GDIR Rho GDP-dissociation inhibitor 1 in Salmo salar

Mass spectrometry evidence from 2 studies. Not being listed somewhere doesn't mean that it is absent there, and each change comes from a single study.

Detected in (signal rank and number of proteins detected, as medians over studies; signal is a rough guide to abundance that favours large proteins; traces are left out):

skin mucus  no. 210 of 860 (1 study)
pituitary gland  no. 1300 of 9400 (1 study)
medulla oblongata  no. 1800 of 9100 (1 study)
telencephalon  no. 3300 of 9700 (1 study)
cerebellum  no. 3400 of 9300 (1 study)
optic tectum  no. 3600 of 9400 (1 study)